sra (Protein sarah), Drosophila melanogaster

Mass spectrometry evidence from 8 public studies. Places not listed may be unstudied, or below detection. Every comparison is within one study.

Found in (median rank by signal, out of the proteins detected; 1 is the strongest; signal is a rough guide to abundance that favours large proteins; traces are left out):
• head | rank 2200 of 5300 (3 studies, 2100 to 3300)
• testis | rank 2700 of 5700 (1 study)
• S2R+ cells | rank 2800 of 4200 (1 study)

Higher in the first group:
• POLγ exonuclease-deficient mtDNA mutator vs tamas wild-type control, in fat body of third instar Drosophila melanogaster larvae: 2.2-fold (n=4)
• P. entomophila infection (16 h) vs uninfected, in dissected guts of adult female Drosophila melanogaster: 3-fold (n=5)
• Fl(2)d knockdown vs lacZ control knockdown, in Drosophila S2R+ cells: 1.9-fold (n=4)

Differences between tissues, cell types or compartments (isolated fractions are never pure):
• jump muscle vs flight muscle, in Drosophila melanogaster: 1.9-fold lower (n=2)